== Safb (Scaffold attachment factor B1), Mus musculus (entries 1 to 221 of 443) ==

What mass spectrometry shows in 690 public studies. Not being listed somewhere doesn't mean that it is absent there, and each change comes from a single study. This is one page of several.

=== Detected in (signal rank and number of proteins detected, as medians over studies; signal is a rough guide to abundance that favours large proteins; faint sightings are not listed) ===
induced regulatory T cells	no. 95 of 3800 (1 study)
dentate gyrus granule cell layer	no. 160 of 3700 (1 study)
spinal cord stem cell cultures	no. 180 of 4900 (1 study)
orthotopic ovarian tumor	no. 110 of 930 (1 study)
round spermatids	no. 300 of 6100 (2 studies, 200 to 400)
ML-1 cells	no. 360 of 7000 (1 study)
spermatogonia	no. 340 of 5900 (2 studies, 210 to 470)
spermatocytes	no. 390 of 7000 (1 study)
pluripotent stem cells	no. 400 of 7000 (1 study)
intestinal crypt (Paneth cell-enriched)	no. 160 of 1000 (1 study)
hippocampal CA pyramidal cell layer	no. 330 of 3800 (1 study)
γδT17 cells	no. 420 of 6100 (1 study)
neocortex	no. 390 of 5100 (1 study)
lymph node T cells	no. 460 of 7000 (1 study)
kidney medullary cells	no. 370 of 4200 (1 study)
forebrain excitatory neurons	no. 400 of 4700 (1 study)
naive CD4+ T cells	no. 350 of 3500 (4 studies, 200 to 500)
activated CD4+ T cells	no. 410 of 4600 (2 studies, 360 to 470)
forebrain	no. 540 of 7600 (1 study)
CGR8 cells	no. 500 of 6000 (1 study)
hepatoma cells	no. 600 of 8600 (1 study)
MH22a cells	no. 550 of 6300 (1 study)
T cells	no. 520 of 5100 (4 studies, 410 to 760)
activated splenocytes	no. 520 of 5000 (1 study)
spleen T cells	no. 430 of 3300 (1 study)
intestinal villus	no. 240 of 1000 (1 study)
NSC-34 cells	no. 590 of 6300 (1 study)
E0771 cells	no. 580 of 6000 (1 study)
fibroblasts	no. 620 of 6400 (2 studies, 590 to 640)
glomerular endothelial cells	no. 510 of 4000 (1 study)
colon epithelium (Mus musculus with Citrobacter rodentium)	no. 640 of 6300 (1 study)
preMegE bone marrow progenitors	no. 530 of 4200 (1 study)
Th2 cells	no. 690 of 7200 (2 studies, 460 to 930)
mIMCD-3 cells	no. 580 of 5100 (2 studies, 470 to 700)
alveolar type 2 cells	no. 510 of 3700 (1 study)
bone marrow monocytes	no. 550 of 4100 (1 study)
spinal cord neural stem cells	no. 640 of 5400 (1 study)
diaphragm	no. 680 of 6100 (1 study)
splenic CD4+ T cells	no. 360 of 1700 (1 study)
J774A.1 cells	no. 680 of 5900 (1 study)
Hoxb8-FL cells	no. 450 of 2600 (1 study)
testis	no. 660 of 5500 (8 studies, middle half 540 to 970)
hematopoietic stem cells	no. 350 of 1500 (3 studies, 320 to 580)
naive CD8+ T cells	no. 640 of 4700 (2 studies, 610 to 670)
B cells	no. 720 of 6000 (3 studies, 430 to 850)
muscle satellite cells	no. 500 of 2700 (1 study)
liver sinusoidal endothelial cells	no. 770 of 6500 (1 study)
primary myoblasts	no. 680 of 5000 (2 studies, 460 to 900)
head	no. 740 of 5800 (1 study)
LLC cells	no. 720 of 5500 (1 study)
CD4+ T cells	no. 760 of 6100 (9 studies, middle half 690 to 860)
neuroblastoma tumor	no. 880 of 8200 (2 studies, 750 to 1000)
cortical neurons	no. 700 of 5100 (8 studies, middle half 490 to 1400)
neural stem cells	no. 590 of 3600 (4 studies, 450 to 910)
cerebral microvessels	no. 480 of 2300 (1 study)
pancreatic cancer cells	no. 850 of 7100 (1 study)
marginal zone B cells	no. 710 of 4900 (1 study)
blood basophils	no. 620 of 3700 (1 study)
splenic marginal zone B cells	no. 710 of 4900 (1 study)
fetal liver HSPCs	no. 620 of 3800 (1 study)
cortical GFP-negative cells	no. 640 of 3900 (2 studies, 400 to 880)
IMG microglial cells	no. 900 of 7700 (2 studies, 560 to 1200)
CD8+ T cells	no. 830 of 6500 (15 studies, middle half 680 to 1100)
embryonic stem cells	no. 730 of 5000 (25 studies, middle half 550 to 1000)
preCFU-E bone marrow progenitors	no. 690 of 4400 (1 study)
bone marrow neutrophils	no. 670 of 4000 (3 studies, 660 to 1000)
B16 cells	no. 790 of 5600 (1 study)
cancer-associated fibroblasts	no. 780 of 5500 (1 study)
mast cells	no. 860 of 6600 (1 study)
BMA3.1A7 cells	no. 790 of 5500 (1 study)
thymus	no. 940 of 7800 (3 studies, 760 to 1500)
intestine	no. 940 of 7600 (3 studies, 680 to 1200)
mesangial cells	no. 640 of 3500 (1 study)
neural retina	no. 870 of 6200 (2 studies, 750 to 990)
cardiac outflow tract	no. 870 of 6200 (1 study)
Y1 cells	no. 640 of 3400 (1 study)
intestinal smooth muscle	no. 350 of 960 (1 study)
intestinal crypts	no. 700 of 3800 (2 studies, 440 to 960)
posterior presomitic mesoderm	no. 990 of 7400 (1 study)
Th17 cells	no. 780 of 4600 (2 studies, 310 to 1300)
spleen B cells	no. 910 of 5900 (2 studies, 790 to 1000)
GT1-7 cells	no. 770 of 4200 (1 study)
bone marrow inflammatory monocytes	no. 970 of 6700 (1 study)
olfactory bulb	no. 720 of 3600 (3 studies, 630 to 1000)
femur	no. 970 of 6200 (1 study)
cortical astrocytes	no. 1000 of 6500 (1 study)
activated B cells	no. 1100 of 7800 (2 studies, 880 to 1300)
MEF cells	no. 900 of 5100 (1 study)
skin fibroblasts	no. 920 of 5400 (1 study)
intestinal organoids	no. 850 of 4600 (3 studies, 620 to 1100)
lung neutrophils	no. 780 of 3800 (1 study)
BV-2 cells	no. 980 of 6000 (5 studies, 370 to 2500)
blood progenitor cells	no. 1200 of 8300 (1 study)
cardiac endothelial cells	no. 590 of 2100 (1 study)
blastocyst	no. 860 of 4400 (3 studies, 740 to 860)
natural killer cells	no. 880 of 4600 (1 study)
anterior presomitic mesoderm	no. 1100 of 7500 (1 study)
NCU10K cells	no. 790 of 3600 (1 study)
intestinal epithelial cells	no. 1100 of 7300 (1 study)
embryo head	no. 1100 of 7400 (1 study)
Neuro-2a cells	no. 960 of 5200 (4 studies, 480 to 1200)
gastruloids	no. 940 of 5000 (1 study)
Pfa1 cells	no. 850 of 4100 (1 study)
cortical thymic epithelial cells	no. 720 of 2900 (1 study)
Hoxb8 progenitor cells	no. 930 of 4800 (1 study)
calvarial osteoblasts	no. 950 of 4800 (1 study)
NIH-3T3 cells	no. 950 of 4900 (7 studies, 330 to 1400)
CLU177 cells	no. 890 of 4100 (1 study)
thalamus	no. 1300 of 8800 (1 study)
type II pneumocytes	no. 570 of 1600 (1 study)
somites	no. 1200 of 7500 (1 study)
neural progenitor cells	no. 700 of 2400 (3 studies, 560 to 1100)
osteoclasts	no. 840 of 3400 (1 study)
lung tumor	no. 1000 of 5000 (2 studies, 410 to 1600)
AML cells	no. 1100 of 5600 (1 study)
retina	no. 810 of 3000 (16 studies, middle half 440 to 980)
LM3 cells	no. 1100 of 5800 (1 study)
immortalized bone marrow-derived macrophages	no. 980 of 4400 (5 studies, 840 to 2300)
B16-F10 cells	no. 1300 of 7400 (1 study)
RAW264.7 cells	no. 1100 of 5100 (4 studies, 320 to 1500)
bone marrow pro/pre-B cells	no. 970 of 4200 (1 study)
leukemia stem cells	no. 1200 of 6100 (2 studies, 1000 to 1300)
Pfa1 embryonic fibroblasts	no. 660 of 1900 (1 study)
liver endothelial cells	no. 970 of 4100 (1 study)
gastric epithelial cells	no. 1000 of 4400 (1 study)
spinal cord macrophages	no. 1400 of 8400 (1 study)
pelvis	no. 1200 of 6100 (1 study)
ileum	no. 1200 of 6100 (1 study)
renal proximal tubule cells	no. 710 of 2000 (1 study)
spleen	no. 1300 of 6600 (11 studies, middle half 940 to 1600)
dendritic cells	no. 370 of 560 (1 study)
glomeruli	no. 1600 of 9700 (1 study)
Ba/F3 cells	no. 1100 of 4900 (3 studies, 840 to 2500)
pre-B cells	no. 880 of 3000 (2 studies, 590 to 1200)
kidney glomerulus	no. 1500 of 8800 (1 study)
muscle stem cells	no. 1200 of 5900 (2 studies, 1200 to 1300)
inhibitory forebrain neurons	no. 990 of 3800 (1 study)
ovary	no. 1300 of 6900 (2 studies, 1300 to 1400)
cerebellum	no. 990 of 3600 (11 studies, middle half 770 to 1200)
cecum	no. 1100 of 4200 (1 study)
bEnd.3 cells	no. 1200 of 5300 (2 studies, 840 to 1600)
heart left ventricle	no. 1200 of 5000 (3 studies, 820 to 1600)
rod photoreceptors	no. 550 of 1100 (1 study)
paw skin	no. 1400 of 6900 (2 studies, 1100 to 1700)
primary neurons	no. 1600 of 9200 (1 study)
peritoneal exudate cells	no. 1200 of 4700 (1 study)
macrophages	no. 1300 of 5500 (2 studies)
lineage-negative bone marrow cells	no. 1100 of 4000 (1 study)
distal colon	no. 1400 of 6000 (1 study)
forearm bone	no. 1400 of 6400 (1 study)
cochlea	no. 680 of 1500 (1 study)
proximal colon	no. 1400 of 5900 (1 study)
embryonic fibroblasts	no. 1200 of 4800 (26 studies, middle half 870 to 1500)
brain endothelial cells	no. 1200 of 4300 (5 studies, 620 to 1300)
lung fibroblasts	no. 1500 of 7100 (1 study)
iKras PDAC cells	no. 1300 of 5100 (1 study)
MIN6 cells	no. 1400 of 5600 (2 studies, 1300 to 1400)
hepatocytes	no. 1500 of 6600 (3 studies, 820 to 1600)
prefrontal cortex	no. 1400 of 5600 (4 studies, 870 to 2200)
tail tendon	no. 890 of 2300 (1 study)
microglia	no. 1400 of 6000 (9 studies, middle half 1100 to 1800)
lung tumor-derived cells	no. 790 of 1800 (1 study)
cortical cultures	no. 960 of 2700 (2 studies, 240 to 1700)
hippocampal neurons	no. 1600 of 7300 (2 studies, 1300 to 1900)
lung adenocarcinoma cells	no. 1400 of 5500 (1 study)
cytotoxic T cells	no. 1500 of 6600 (5 studies, 1100 to 1700)
small cell lung cancer cells	no. 1400 of 5700 (1 study)
pancreatic cancer organoids	no. 1400 of 5100 (1 study)
bone marrow-derived macrophages	no. 1500 of 6100 (9 studies, middle half 1100 to 1900)
AML12 cells	no. 1200 of 4100 (3 studies, 880 to 1500)
retinal progenitor cells	no. 1300 of 4700 (1 study)
colon epithelial cells	no. 1300 of 4700 (5 studies, 1000 to 1500)
podocytes	no. 1500 of 5500 (2 studies, 940 to 2000)
hematopoietic progenitor cells	no. 1600 of 6600 (1 study)
cone photoreceptors	no. 670 of 1100 (1 study)
sublingual gland	no. 1200 of 3900 (1 study)
cerebral cortex	no. 1400 of 4500 (15 studies, middle half 990 to 1600)
TtT/GF cells	no. 900 of 2000 (1 study)
Renca cells	no. 620 of 920 (1 study)
lung	no. 1600 of 5800 (17 studies, middle half 1100 to 1700)
muscle	no. 1200 of 3500 (1 study)
T-cell blasts	no. 1300 of 4100 (1 study)
stomach	no. 1800 of 7700 (3 studies, 1300 to 2600)
pancreatic islets	no. 1600 of 5900 (5 studies, 1100 to 2000)
MutuDC cells	no. 1700 of 6400 (1 study)
Paneth cells	no. 1400 of 4600 (1 study)
Paneth cells (Mus musculus with Salmonella enterica)	no. 1400 of 4600 (1 study)
sciatic nerve	no. 1700 of 6400 (5 studies, 920 to 2400)
morula	no. 1400 of 4300 (2 studies, 1100 to 1800)
frontal cortex	no. 1600 of 5400 (2 studies, 890 to 2300)
small intestine epithelium	no. 1400 of 4200 (2 studies, 930 to 1900)
N9 microglia	no. 1700 of 6300 (1 study)
pancreatic epithelial cells	no. 1600 of 5400 (1 study)
embryonic cerebral cortex	no. 1700 of 6200 (2 studies, 920 to 2500)
brain	no. 1600 of 5400 (37 studies, middle half 980 to 2000)
peritoneal mast cells	no. 1500 of 4700 (1 study)
KP-1 cells	no. 1400 of 3600 (1 study)
ventral tegmental area	no. 1300 of 3200 (1 study)
embryo	no. 1700 of 5400 (2 studies, 830 to 2500)
colon crypt stem cells	no. 910 of 1600 (1 study)
mammary tumor cells	no. 1200 of 2800 (2 studies, 1100 to 1300)
pulmonary artery smooth muscle cells	no. 1100 of 2200 (1 study)
LSK hematopoietic stem and progenitor cells	no. 910 of 1500 (1 study)
bone marrow	no. 1600 of 4400 (4 studies, 1100 to 3000)
hippocampus	no. 1600 of 4500 (32 studies, middle half 1400 to 1700)
cortico-hippocampal neurons	no. 1500 of 4000 (1 study)
right atrium	no. 1800 of 5500 (2 studies, 1300 to 2200)
reprogrammed hepatocytes	no. 1500 of 3800 (1 study)
full-grown oocytes	no. 1400 of 3400 (1 study)
cortical cultures (Mus musculus with Human alphaherpesvirus 1)	no. 1500 of 4100 (1 study)
dorsal root ganglion	no. 2000 of 6600 (2 studies, 1800 to 2100)
EpH4 cells	no. 1000 of 1800 (1 study)
synovial fluid cells	no. 1400 of 3100 (1 study)
tendon	no. 1500 of 3600 (1 study)
cortical projection neurons	no. 930 of 1400 (1 study)
mixed forebrain culture	no. 1400 of 3300 (1 study)
Hoxb8-derived neutrophils	no. 1500 of 3900 (1 study)
large intestine	no. 2100 of 7300 (1 study)
left atrium	no. 1800 of 5300 (2 studies, 1300 to 2300)
kidney	no. 1900 of 5800 (18 studies, middle half 1300 to 2200)
hypothalamus	no. 2000 of 6200 (4 studies, 1800 to 3000)